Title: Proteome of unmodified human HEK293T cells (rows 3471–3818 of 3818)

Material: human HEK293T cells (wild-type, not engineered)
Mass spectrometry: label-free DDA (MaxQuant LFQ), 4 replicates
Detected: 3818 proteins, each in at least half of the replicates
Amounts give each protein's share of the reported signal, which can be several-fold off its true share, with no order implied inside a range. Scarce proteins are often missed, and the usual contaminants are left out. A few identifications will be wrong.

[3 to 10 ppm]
AACS (Acetoacetyl-CoA synthetase) [Q86V21]
ADA (Adenosine deaminase) [P00813]
ADAMTS1 (A disintegrin and metalloproteinase with thrombospondin motifs 1) [Q9UHI8]
AFF4 (AF4/FMR2 family member 4) [Q9UHB7]
AGTPBP1 (Cytosolic carboxypeptidase 1) [Q9UPW5]
AKT2 (RAC-beta serine/threonine-protein kinase) [P31751]
AMOTL1 (Angiomotin-like protein 1) [Q8IY63]
ANAPC10 (Anaphase-promoting complex subunit 10) [Q9UM13]
ANAPC5 (Anaphase-promoting complex subunit 5) [Q9UJX4]
ANKMY2 (Ankyrin repeat and MYND domain-containing protein 2) [Q8IV38]
APOOL (MICOS complex subunit MIC27) [Q6UXV4]
ARHGEF12 (Rho guanine nucleotide exchange factor 12) [Q9NZN5]
ARID3A (AT-rich interactive domain-containing protein 3A) [Q99856]
ARRB1 (Beta-arrestin-1) [P49407]
ATP13A1 (Endoplasmic reticulum transmembrane helix translocase) [Q9HD20]
ATP2C1 (Calcium-transporting ATPase type 2C member 1) [P98194]
ATP6V1D (V-type proton ATPase subunit D) [Q9Y5K8]
AVEN (Cell death regulator Aven) [Q9NQS1]
BAIAP2 (BAR/IMD domain-containing adapter protein 2) [Q9UQB8]
BCAS3 (BCAS3 microtubule associated cell migration factor) [Q9H6U6]
BCL7A/BCL7B (B-cell CLL/lymphoma 7 protein family member A) [Q4VC05]
BLOC1S4 (Biogenesis of lysosome-related organelles complex 1 subunit 4) [Q9NUP1]
BLTP3A (Bridge-like lipid transfer protein family member 3A) [Q6BDS2]
BNIP3 (BCL2/adenovirus E1B 19 kDa protein-interacting protein 3) [Q12983]
BRAP (BRCA1-associated protein) [Q7Z569]
C16orf87 (UPF0547 protein C16orf87) [Q6PH81]
C19orf53 (Leydig cell tumor 10 kDa protein homolog) [Q9UNZ5]
C1orf174 (UPF0688 protein C1orf174) [Q8IYL3]
C2CD5 (C2 domain-containing protein 5) [Q86YS7]
CAMSAP3 (Calmodulin-regulated spectrin-associated protein 3) [Q9P1Y5]
CDC42EP4 (Cdc42 effector protein 4) [Q9H3Q1]
CDCA8 (Borealin) [Q53HL2]
CDIPT (CDP-diacylglycerol--inositol 3-phosphatidyltransferase) [O14735]
CDK2AP1/CDK2AP2 (Cyclin-dependent kinase 2-associated protein 1) [O14519]
CDYL (Chromodomain Y-like protein) [Q9Y232]
CENPM (Centromere protein M) [Q9NSP4]
CEP131 (Centrosomal protein of 131 kDa) [Q9UPN4]
CEP41 (Centrosomal protein of 41 kDa) [Q9BYV8]
CEP55 (Centrosomal protein of 55 kDa) [Q53EZ4]
CEP97 (Centrosomal protein of 97 kDa) [Q8IW35]
CHDH (Choline dehydrogenase, mitochondrial) [Q8NE62]
CHM (Rab proteins geranylgeranyltransferase component A 1) [P24386]
CLGN (Calmegin) [O14967]
CLPTM1 (Putative lipid scramblase CLPTM1) [O96005]
CLPTM1L (Lipid scramblase CLPTM1L) [Q96KA5]
COG5 (Conserved oligomeric Golgi complex subunit 5) [Q9UP83]
COG7 (Conserved oligomeric Golgi complex subunit 7) [P83436]
COQ9 (Ubiquinone biosynthesis protein COQ9, mitochondrial) [O75208]
COX7A2L (Cytochrome c oxidase subunit 7A2-like, mitochondrial) [O14548]
CUEDC2 (CUE domain-containing protein 2) [Q9H467]
DDA1 (DET1- and DDB1-associated protein 1) [Q9BW61]
DENND6A (Protein DENND6A) [Q8IWF6]
DIS3L2 (DIS3-like exonuclease 2) [Q8IYB7]
DNAJB12 (DnaJ homolog subfamily B member 12) [Q9NXW2]
DUS1L (tRNA-dihydrouridine(16/17) synthase [NAD(P)(+)]-like) [Q6P1R4]
DUS2 (tRNA-dihydrouridine(20) synthase [NAD(P)+]-like) [Q9NX74]
EIF2AK4 (eIF-2-alpha kinase GCN2) [Q9P2K8]
ERCC3 (General transcription and DNA repair factor IIH helicase/translocase subunit XPB) [P19447]
FAM76A (Protein FAM76A) [Q8TAV0]
FBXW11 (F-box/WD repeat-containing protein 11) [Q9UKB1]
FCF1 (rRNA-processing protein FCF1 homolog) [Q9Y324]
FSD1 (Fibronectin type III and SPRY domain-containing protein 1) [Q9BTV5]
FUCA1 (Tissue alpha-L-fucosidase) [P04066]
GAN (Gigaxonin) [Q9H2C0]
GCFC2 (Intron Large complex component GCFC2) [P16383]
GID8 (Glucose-induced degradation protein 8 homolog) [Q9NWU2]
GIT2 (ARF GTPase-activating protein GIT2) [Q14161]
GOSR1 (Golgi SNAP receptor complex member 1) [O95249]
GPR180 (Integral membrane protein GPR180) [Q86V85]
GRK6 (G protein-coupled receptor kinase 6) [P43250]
GRPEL2 (GrpE protein homolog 2, mitochondrial) [Q8TAA5]
GSTCD (Glutathione S-transferase C-terminal domain-containing protein) [Q8NEC7]
GTF2E1 (General transcription factor IIE subunit 1) [P29083]
GTPBP3 (5-taurinomethyluridine-[tRNA] synthase subunit GTPB3, mitochondrial) [Q969Y2]
HAUS5 (HAUS augmin-like complex subunit 5) [O94927]
HMGN4 (High mobility group nucleosome-binding domain-containing protein 4) [O00479]
HPCAL1/HPCA (Hippocalcin-like protein 1) [P37235]
HSD17B8 ((3R)-3-hydroxyacyl-CoA dehydrogenase) [Q92506]
HSPA12A (Heat shock 70 kDa protein 12A) [O43301]
IBA57 (Iron-sulfur cluster assembly factor IBA57, mitochondrial) [Q5T440]
IGSF8 (Immunoglobulin superfamily member 8) [Q969P0]
IMPACT (Protein IMPACT) [Q9P2X3]
ISCU (Iron-sulfur cluster assembly enzyme ISCU) [Q9H1K1]
ITSN1 (Intersectin-1) [Q15811]
KATNB1 (Katanin p80 WD40 repeat-containing subunit B1) [Q9BVA0]
KCMF1 (E3 ubiquitin-protein ligase KCMF1) [Q9P0J7]
KIF14 (Kinesin-like protein KIF14) [Q15058]
KIF1B (Kinesin-like protein KIF1B) [O60333]
KIF23 (Kinesin-like protein KIF23) [Q02241]
LAMC1 (Laminin subunit gamma-1) [P11047]
LENG8 (Leukocyte receptor cluster member 8) [Q96PV6]
LNPEP (Leucyl-cystinyl aminopeptidase) [Q9UIQ6]
LPP (Lipoma-preferred partner) [Q93052]
LRP1 (Prolow-density lipoprotein receptor-related protein 1) [Q07954]
LRRC41 (Leucine-rich repeat-containing protein 41) [Q15345]
LSR (Lipolysis-stimulated lipoprotein receptor) [Q86X29]
MAGT1 (Dolichyl-diphosphooligosaccharide--protein glycosyltransferase subunit MAGT1) [Q9H0U3]
MAP2K6 (Dual specificity mitogen-activated protein kinase kinase 6) [P52564]
MAP2K7 (Dual specificity mitogen-activated protein kinase kinase 7) [O14733]
MAP3K7 (Mitogen-activated protein kinase kinase kinase 7) [O43318]
MARCHF5 (E3 ubiquitin-protein ligase MARCHF5) [Q9NX47]
MAX (Protein max) [P61244]
MBOAT7 (Membrane-bound acylglycerophosphatidylinositol O-acyltransferase MBOAT7) [Q96N66]
MDK (Midkine) [P21741]
ME1 (NADP-dependent malic enzyme) [P48163]
MED22 (Mediator of RNA polymerase II transcription subunit 22) [Q15528]
MED27 (Mediator of RNA polymerase II transcription subunit 27) [Q6P2C8]
METTL15 (12S rRNA N(4)-cytidine methyltransferase METTL15) [A6NJ78]
METTL17 (Ribosome assembly protein METTL17, mitochondrial) [Q9H7H0]
METTL26 (Methyltransferase-like 26) [Q96S19]
MGARP (Protein MGARP) [Q8TDB4]
MICAL3 ([F-actin]-monooxygenase MICAL3) [Q7RTP6]
MINK1 (Misshapen-like kinase 1) [Q8N4C8]
MKLN1 (Muskelin) [Q9UL63]
MLST8 (Target of rapamycin complex subunit LST8) [Q9BVC4]
MORC2 (ATPase MORC2) [Q9Y6X9]
MPDU1 (Mannose-P-dolichol utilization defect 1 protein) [O75352]
MPZL1 (Myelin protein zero-like protein 1) [O95297]
MRC2 (C-type mannose receptor 2) [Q9UBG0]
MT-CO3 (Cytochrome c oxidase subunit 3) [P00414]
MTPAP (Poly(A) RNA polymerase, mitochondrial) [Q9NVV4]
NBAS (NBAS subunit of NRZ tethering complex) [A2RRP1]
NCAM1 (Neural cell adhesion molecule 1) [P13591]
NDE1 (Nuclear distribution protein nudE homolog 1) [Q9NXR1]
NDUFB6 (NADH dehydrogenase [ubiquinone] 1 beta subcomplex subunit 6) [O95139]
NEDD1 (Protein NEDD1) [Q8NHV4]
NF1 (Neurofibromin) [P21359]
NFX1 (Transcriptional repressor NF-X1) [Q12986]
NHSL3 (NHS-like protein 3) [Q9P206]
NOMO1 (BOS complex subunit NOMO1) [Q15155]
NR2C2AP (Nuclear receptor 2C2-associated protein) [Q86WQ0]
NT5C3B (7-methylguanosine phosphate-specific 5'-nucleotidase) [Q969T7]
NTHL1 (Endonuclease III-like protein 1) [P78549]
NUF2 (Kinetochore protein Nuf2) [Q9BZD4]
NUSAP1 (Nucleolar and spindle-associated protein 1) [Q9BXS6]
ORC6 (Origin recognition complex subunit 6) [Q9Y5N6]
OSBPL3 (Oxysterol-binding protein-related protein 3) [Q9H4L5]
PACS1 (Phosphofurin acidic cluster sorting protein 1) [Q6VY07]
PANK2 (Pantothenate kinase 2, mitochondrial) [Q9BZ23]
PARD6B (Partitioning defective 6 homolog beta) [Q9BYG5]
PARVB (Beta-parvin) [Q9HBI1]
PCCA (Propionyl-CoA carboxylase alpha chain, mitochondrial) [P05165]
PDK1 ([Pyruvate dehydrogenase (acetyl-transferring)] kinase isozyme 1, mitochondrial) [Q15118]
PEX5 (Peroxisomal targeting signal 1 receptor) [P50542]
PFKFB2 (6-phosphofructo-2-kinase/fructose-2,6-bisphosphatase 2) [O60825]
PHF14 (PHD finger protein 14) [O94880]
PHF23 (PHD finger protein 23) [Q9BUL5]
PHF8 (Histone lysine demethylase PHF8) [Q9UPP1]
PIAS1 (E3 SUMO-protein ligase PIAS1) [O75925]
PIK3C3 (Phosphatidylinositol 3-kinase catalytic subunit type 3) [Q8NEB9]
POLR1B (DNA-directed RNA polymerase I subunit RPA2) [Q9H9Y6]
POP4 (Ribonuclease P protein subunit p29) [O95707]
PRKG1 (cGMP-dependent protein kinase 1) [Q13976]
PRORP (Mitochondrial ribonuclease P catalytic subunit) [O15091]
PTDSS1 (Phosphatidylserine synthase 1) [P48651]
PTPMT1 (Phosphatidylglycerophosphatase and protein-tyrosine phosphatase 1) [Q8WUK0]
RAB12 (Ras-related protein Rab-12) [Q6IQ22]
RAB32 (Ras-related protein Rab-32) [Q13637]
RABEP2 (Rab GTPase-binding effector protein 2) [Q9H5N1]
RABGAP1L (Rab GTPase-activating protein 1-like) [Q5R372]
RAD54L2 (Helicase ARIP4) [Q9Y4B4]
RBM28 (RNA-binding protein 28) [Q9NW13]
RBM5 (RNA-binding protein 5) [P52756]
RBM6 (RNA-binding protein 6) [P78332]
RCOR3 (REST corepressor 3) [Q9P2K3]
RFX1 (MHC class II regulatory factor RFX1) [P22670]
RNGTT (mRNA-capping enzyme) [O60942]
RPL26L1 (Ribosomal protein uL24-like) [Q9UNX3]
RPP38 (Ribonuclease P protein subunit p38) [P78345]
RRM2B (Ribonucleoside-diphosphate reductase subunit M2 B) [Q7LG56]
RTL8C (Retrotransposon Gag-like protein 8C) [A6ZKI3]
SAMD4B (Protein Smaug homolog 2) [Q5PRF9]
SAP130 (Histone deacetylase complex subunit SAP130) [Q9H0E3]
SDSL (Serine dehydratase-like) [Q96GA7]
SETD2 (Histone-lysine N-methyltransferase SETD2) [Q9BYW2]
SFXN4 (Sideroflexin-4) [Q6P4A7]
SGF29 (SAGA-associated factor 29) [Q96ES7]
SHOC2 (Leucine-rich repeat protein SHOC-2) [Q9UQ13]
SLC1A4 (Neutral amino acid transporter A) [P43007]
SLC39A10 (Zinc transporter ZIP10) [Q9ULF5]
SLC39A6 (Zinc transporter ZIP6) [Q13433]
SMPDL3B (Acid sphingomyelinase-like phosphodiesterase 3b) [Q92485]
SMYD3 (Histone-lysine N-methyltransferase SMYD3) [Q9H7B4]
SNX4 (Sorting nexin-4) [O95219]
SPATS2 (Spermatogenesis-associated serine-rich protein 2) [Q86XZ4]
SPATS2L (SPATS2-like protein) [Q9NUQ6]
SPNS1 (Protein spinster homolog 1) [Q9H2V7]
SPRYD7 (SPRY domain-containing protein 7) [Q5W111]
SPTLC2 (Serine palmitoyltransferase 2) [O15270]
SSBP3 (Single-stranded DNA-binding protein 3) [Q9BWW4]
SSU72 (RNA polymerase II subunit A C-terminal domain phosphatase SSU72) [Q9NP77]
STX17 (Syntaxin-17) [P56962]
SUDS3 (Sin3 histone deacetylase corepressor complex component SDS3) [Q9H7L9]
TAF5L (TAF5-like RNA polymerase II p300/CBP-associated factor-associated factor 65 kDa subunit 5L) [O75529]
TARBP2 (RISC-loading complex subunit TARBP2) [Q15633]
TBC1D10A (TBC1 domain family member 10A) [Q9BXI6]
TDP1 (Tyrosyl-DNA phosphodiesterase 1) [Q9NUW8]
TFAP2A (Transcription factor AP-2-alpha) [P05549]
THAP11 (THAP domain-containing protein 11) [Q96EK4]
THTPA (Thiamine-triphosphatase) [Q9BU02]
TIMM10B (Mitochondrial import inner membrane translocase subunit Tim10 B) [Q9Y5J6]
TMEM65 (Transmembrane protein 65) [Q6PI78]
TMEM97 (Sigma intracellular receptor 2) [Q5BJF2]
TOPBP1 (DNA topoisomerase 2-binding protein 1) [Q92547]
TP53BP2 (Apoptosis-stimulating of p53 protein 2) [Q13625]
TRIP11 (Thyroid receptor-interacting protein 11) [Q15643]
TSC2 (Tuberin) [P49815]
TSSC4 (U5 small nuclear ribonucleoprotein TSSC4) [Q9Y5U2]
TTC13 (Tetratricopeptide repeat protein 13) [Q8NBP0]
TTC28 (Tetratricopeptide repeat protein 28) [Q96AY4]
TTI1 (TELO2-interacting protein 1 homolog) [O43156]
UBE2G2 (Ubiquitin-conjugating enzyme E2 G2) [P60604]
URB2 (Unhealthy ribosome biogenesis protein 2 homolog) [Q14146]
UTP11 (Probable U3 small nucleolar RNA-associated protein 11) [Q9Y3A2]
VAV2 (Guanine nucleotide exchange factor VAV2) [P52735]
VCAN (Versican core protein) [P13611]
VCPIP1 (Deubiquitinating protein VCPIP1) [Q96JH7]
VPS13A (Intermembrane lipid transfer protein VPS13A) [Q96RL7]
VPS28 (Vacuolar protein sorting-associated protein 28 homolog) [Q9UK41]
VPS33B (Vacuolar protein sorting-associated protein 33B) [Q9H267]
VPS52 (Vacuolar protein sorting-associated protein 52 homolog) [Q8N1B4]
VWA8 (von Willebrand factor A domain-containing protein 8) [A3KMH1]
WASH6P (WAS protein family homolog 6) [Q9NQA3]
WASHC5 (WASH complex subunit 5) [Q12768]
WASL (Actin nucleation-promoting factor WASL) [O00401]
WDR37 (WD repeat-containing protein 37) [Q9Y2I8]
WDR76 (WD repeat-containing protein 76) [Q9H967]
WRAP53 (Telomerase Cajal body protein 1) [Q9BUR4]
XIAP (E3 ubiquitin-protein ligase XIAP) [P98170]
XPNPEP3 (Xaa-Pro aminopeptidase 3) [Q9NQH7]
YJU2 (Splicing factor YJU2) [Q9BW85]
YRDC (Threonylcarbamoyl-AMP synthase) [Q86U90]
ZC3H7A (Zinc finger CCCH domain-containing protein 7A) [Q8IWR0]
ZC3H8 (Zinc finger CCCH domain-containing protein 8) [Q8N5P1]
ZFYVE16 (Zinc finger FYVE domain-containing protein 16) [Q7Z3T8]
ZMYM3 (Zinc finger MYM-type protein 3) [Q14202]
ZMYND8 (MYND-type zinc finger-containing chromatin reader ZMYND8) [Q9ULU4]
ZNF146/ZNF260 (Zinc finger protein OZF) [Q15072]
ZNF687 (Zinc finger protein 687) [Q8N1G0]
ZNHIT2 (Zinc finger HIT domain-containing protein 2) [Q9UHR6]

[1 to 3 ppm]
ABL1 (Tyrosine-protein kinase ABL1) [P00519]
ACP2 (Lysosomal acid phosphatase) [P11117]
ARHGAP5 (Rho GTPase-activating protein 5) [Q13017]
ARMC8 (Armadillo repeat-containing protein 8) [Q8IUR7]
AVL9 (Late secretory pathway protein AVL9 homolog) [Q8NBF6]
BCAP29 (B-cell receptor-associated protein 29) [Q9UHQ4]
BECN1 (Beclin-1) [Q14457]
BRCA1 (Breast cancer type 1 susceptibility protein) [P38398]
BUB1 (Mitotic checkpoint serine/threonine-protein kinase BUB1) [O43683]
CCDC50 (Coiled-coil domain-containing protein 50) [Q8IVM0]
CCDC9 (Coiled-coil domain-containing protein 9) [Q9Y3X0]
CDK13 (Cyclin-dependent kinase 13) [Q14004]
CDKN2C (Cyclin-dependent kinase 4 inhibitor C) [P42773]
CETN3 (Centrin-3) [O15182]
CHMP7 (Charged multivesicular body protein 7) [Q8WUX9]
CLCN3 (H(+)/Cl(-) exchange transporter 3) [P51790]
CLSPN (Claspin) [Q9HAW4]
CNPY4 (Protein canopy homolog 4) [Q8N129]
CORO1A (Coronin-1A) [P31146]
CRTC3 (CREB-regulated transcription coactivator 3) [Q6UUV7]
CTDP1 (RNA polymerase II subunit A C-terminal domain phosphatase) [Q9Y5B0]
DAP (Death-associated protein 1) [P51397]
DCAF11 (DDB1- and CUL4-associated factor 11) [Q8TEB1]
DNAJC19 (Mitochondrial import inner membrane translocase subunit TIM14) [Q96DA6]
DNAJC21 (DnaJ homolog subfamily C member 21) [Q5F1R6]
DNMT3A (DNA (cytosine-5)-methyltransferase 3A) [Q9Y6K1]
DPY19L1 (Dpy-19 like C-mannosyltransferase 1) [A0A1B0GW05]
DTNBP1 (Dysbindin) [Q96EV8]
ELMO2 (Engulfment and cell motility protein 2) [Q96JJ3]
ERLEC1 (Endoplasmic reticulum lectin 1) [Q96DZ1]
EXD2 (Exonuclease 3'-5' domain-containing protein 2) [Q9NVH0]
FARP1 (FERM, ARHGEF and pleckstrin domain-containing protein 1) [Q9Y4F1]
FBRS (Probable fibrosin-1) [Q9HAH7]
FPGS (Folylpolyglutamate synthase, mitochondrial) [Q05932]
HAUS7 (HAUS augmin-like complex subunit 7) [Q99871]
HERC2 (E3 ubiquitin-protein ligase HERC2) [O95714]
HOXA5 (Homeobox protein Hox-A5) [P20719]
HSCB (Iron-sulfur cluster co-chaperone protein HscB) [Q8IWL3]
ITCH (E3 ubiquitin-protein ligase Itchy homolog) [Q96J02]
ITGA6 (Integrin alpha-6) [P23229]
KDM2A (Lysine-specific demethylase 2A) [Q9Y2K7]
LENG1 (Leukocyte receptor cluster member 1) [Q96BZ8]
MICU1 (Calcium uptake protein 1, mitochondrial) [Q9BPX6]
MND1 (Meiotic nuclear division protein 1 homolog) [Q9BWT6]
MRPS21 (Small ribosomal subunit protein bS21m) [P82921]
MTF2 (Metal-response element-binding transcription factor 2) [Q9Y483]
NEMP1 (Nuclear envelope integral membrane protein 1) [O14524]
NFKBIB (NF-kappa-B inhibitor beta) [Q15653]
NFRKB (Nuclear factor related to kappa-B-binding protein) [Q6P4R8]
NME6 (Nucleoside diphosphate kinase 6) [O75414]
NOTCH2 (Neurogenic locus notch homolog protein 2) [Q04721]
NR2C2 (Nuclear receptor subfamily 2 group C member 2) [P49116]
OPTN (Optineurin) [Q96CV9]
OSBPL1A (Oxysterol-binding protein-related protein 1) [Q9BXW6]
PALD1 (Paladin) [Q9ULE6]
PARG (Poly(ADP-ribose) glycohydrolase) [Q86W56]
PI4K2A (Phosphatidylinositol 4-kinase type 2-alpha) [Q9BTU6]
PIP4K2B (Phosphatidylinositol 5-phosphate 4-kinase type-2 beta) [P78356]
PIP5K1A (Phosphatidylinositol 4-phosphate 5-kinase type-1 alpha) [Q99755]
POLR3F (DNA-directed RNA polymerase III subunit RPC6) [Q9H1D9]
PPP4R1 (Serine/threonine-protein phosphatase 4 regulatory subunit 1) [Q8TF05]
PSTPIP2 (Proline-serine-threonine phosphatase-interacting protein 2) [Q9H939]
PTDSS2 (Phosphatidylserine synthase 2) [Q9BVG9]
PTPN9 (Tyrosine-protein phosphatase non-receptor type 9) [P43378]
PXN (Paxillin) [P49023]
RAI1 (Retinoic acid-induced protein 1) [Q7Z5J4]
RCHY1 (RING finger and CHY zinc finger domain-containing protein 1) [Q96PM5]
RDH13 (Retinol dehydrogenase 13) [Q8NBN7]
RFX5 (DNA-binding protein RFX5) [P48382]
RFXAP (Regulatory factor X-associated protein) [O00287]
RILPL1 (RILP-like protein 1) [Q5EBL4]
RNF10 (E3 ubiquitin-protein ligase RNF10) [Q8N5U6]
RPAP1 (RNA polymerase II-associated protein 1) [Q9BWH6]
RPS19BP1 (Active regulator of SIRT1) [Q86WX3]
RPUSD2 (Pseudouridylate synthase RPUSD2) [Q8IZ73]
RXRB (Retinoic acid receptor RXR-beta) [P28702]
RYBP (RING1 and YY1-binding protein) [Q8N488]
SAMD1 (Sterile alpha motif domain-containing protein 1) [Q6SPF0]
SKA1 (SKA complex subunit 1) [Q96BD8]
SLC39A14 (Metal cation symporter ZIP14) [Q15043]
SMG7 (Nonsense-mediated mRNA decay factor SMG7) [Q92540]
SP3 (Transcription factor Sp3) [Q02447]
SPINDOC (Spindlin interactor and repressor of chromatin-binding protein) [Q9BUA3]
SYF2 (Pre-mRNA-splicing factor SYF2) [O95926]
TAF5 (Transcription initiation factor TFIID subunit 5) [Q15542]
TBC1D2B (TBC1 domain family member 2B) [Q9UPU7]
TBC1D5 (TBC1 domain family member 5) [Q92609]
TBCC (Tubulin-specific chaperone C) [Q15814]
TDRD3 (Tudor domain-containing protein 3) [Q9H7E2]
TGOLN2 (Trans-Golgi network integral membrane protein 2) [O43493]
TNIK (TRAF2 and NCK-interacting protein kinase) [Q9UKE5]
TNRC6B (Trinucleotide repeat-containing gene 6B protein) [Q9UPQ9]
WASF3 (Actin-binding protein WASF3) [Q9UPY6]
WDR41 (WD repeat-containing protein 41) [Q9HAD4]
WDR89 (WD repeat-containing protein 89) [Q96FK6]
ZC3H7B (Zinc finger CCCH domain-containing protein 7B) [Q9UGR2]
ZGPAT (Zinc finger CCCH-type with G patch domain-containing protein) [Q8N5A5]
ZMYM2 (Zinc finger MYM-type protein 2) [Q9UBW7]
ZNF787 (Zinc finger protein 787) [Q6DD87]
ZYG11B (Protein zyg-11 homolog B) [Q9C0D3]

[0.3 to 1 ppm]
DIP2B (Disco-interacting protein 2 homolog B) [Q9P265]
KIF5C (Kinesin heavy chain isoform 5C) [O60282]
LAMB1 (Laminin subunit beta-1) [P07942]
PJA2 (E3 ubiquitin-protein ligase Praja-2) [O43164]
RASAL2 (Ras GTPase-activating protein nGAP) [Q9UJF2]
SIPA1 (Signal-induced proliferation-associated protein 1) [Q96FS4]
TENT4B (Terminal nucleotidyltransferase 4B) [Q8NDF8]
TOP3A (DNA topoisomerase 3-alpha) [Q13472]